**Homo sapiens PEG3 Paternally-expressed gene 3 protein**

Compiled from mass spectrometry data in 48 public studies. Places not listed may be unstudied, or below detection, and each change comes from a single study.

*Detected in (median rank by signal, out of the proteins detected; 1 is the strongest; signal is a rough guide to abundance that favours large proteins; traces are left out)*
- HepAD38 cells	rank 570 of 4400 (1 study)
- trophoblast stem cells	rank 890 of 5200 (2 studies, 850 to 930)
- C3A cells	rank 750 of 3400 (1 study)
- HepG2 cells	rank 1200 of 6700 (17 studies, middle half 600 to 1400)
- D283 Med cells	rank 1800 of 9600 (1 study)
- placenta barrier model	rank 1900 of 7000 (1 study)
- VL-17A cells	rank 1900 of 6100 (1 study)
- BeWo b30 cells	rank 1800 of 4000 (1 study)
- granulosa cells	rank 2200 of 5700 (1 study)
- testis	rank 2300 of 5700 (1 study)
- breast tumor	rank 2200 of 4400 (2 studies, 2100 to 2300)
- TT cells	rank 3600 of 8100 (1 study)
- A673 cells	rank 3100 of 5900 (2 studies, 2700 to 3500)
- HaCaT cells	rank 3800 of 8400 (1 study)
- Merkel cell carcinoma xenograft tumor (Homo sapiens with Mus musculus)	rank 4500 of 11000 (1 study)
- embryoid bodies	rank 4400 of 8900 (1 study)
- NCI-H929 cells	rank 4600 of 8500 (1 study)
- embryonic stem cells	rank 5600 of 8900 (1 study)
- HT-1080 cells	rank 5400 of 8200 (1 study)
- trophectoderm-like cells	rank 5700 of 8600 (1 study)
- foreskin fibroblasts	rank 6100 of 8800 (1 study)
- NCI-H660 cells	rank 6600 of 9500 (1 study)

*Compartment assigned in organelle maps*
- nucleus	NCI-H1975 cells

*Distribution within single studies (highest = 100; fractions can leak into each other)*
- HCC1599 cells 100, HCC1937 cells 23, BT-549 cells 20, SUM185PE cells 20, down to MDA-MB-231 cells 17
- embryoid bodies 100, embryonic stem cells 56, foreskin fibroblasts 46
- HAL-01 cells 100, TMD5 cells 24, COG-LL-317 cells 18, COG-LL-356h cells 15, down to MOLT-14 cells 2
- TT cells 100, KYSE-270 cells 5
- HepG2 cells 100, HuH-6 cells 21, Hep3B cells 1, SNU-387 cells 1
- HepG2 cells 100, GAMG cells 1, RKO cells 1, A549 cells 1, down to HEK293 cells 1

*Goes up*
- adrenocortical tumour vs normal adrenal tissue — adrenal gland tissue from children — 1.7x (n=32)
- 3D culture vs 2D culture — human C3A hepatocellular carcinoma cells — 8.3x (n=3)
- embryoid body differentiation vs undifferentiated stem cells — embryoid bodies differentiated from human HS980 embryonic stem cells vs human HS980 embryonic stem cells — 1.7x (n=3)
- day 17 of differentiation vs day 0 — human induced pluripotent stem cells differentiated into keratinocytes in culture — quantified only in Day 17 (n=5)
- doxycycline-induced EWSR1-FLI1 knockdown vs untreated — human MHH-ES-1 Ewing sarcoma cells with doxycycline-inducible EWSR1-FLI1 shRNA — 1.6x (n=3)

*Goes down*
- Torin vs DMSO — cultured human cells (FamC set) — 1.5x (n=4)
- passage 0 vs day 17 of differentiation — human induced pluripotent stem cells differentiated into keratinocytes in culture — 1.6x (n=5)
- 10 nM R1881 vs ethanol vehicle — human LNCaP cells grown in charcoal-stripped serum medium — 2.2x (n=3)
- compound T (48 h) vs DMSO — human LNCaP cells — 1.8x (n=3)
- day 120 vs day 40 in hSYN1::dTomato+ neurons — hSYN1::dTomato-positive cells FACS-sorted from telencephalic organoids grown from human H9 dual reporter stem cells — 4.5x (n=3)
- TBXT-inhibiting DARPin D4 vs control DARPin E3_5, both with non-targeting sgRNA — human UM-Chor1 chordoma cells expressing Cas9 — 1.7x (n=3)
- 100 mM ethanol for 48 h vs untreated — human VL-17A cells (HepG2 derivative overexpressing alcohol dehydrogenase and CYP2E1) — 2.1x (n=5)

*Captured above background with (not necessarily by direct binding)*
- HBc-HA pull-down vs empty vector control pull-down — anti-HA pull-downs from human HepG2-NTCP cells transfected with empty vector or HA-tagged hepatitis B virus core protein — 3.5x (n=3)

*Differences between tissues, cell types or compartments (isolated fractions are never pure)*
- HepG2 cells vs PH5CH hepatocytes — Homo sapiens — quantified only in HepG2 (n=3)

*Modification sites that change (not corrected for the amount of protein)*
- K1167 ubiquitylation (GlyGly on lysine) (Q9GZU2): atrial fibrillation vs sinus rhythm — left atrial appendage tissue of patients undergoing cardiac valve surgery — 1.8x higher (n=3)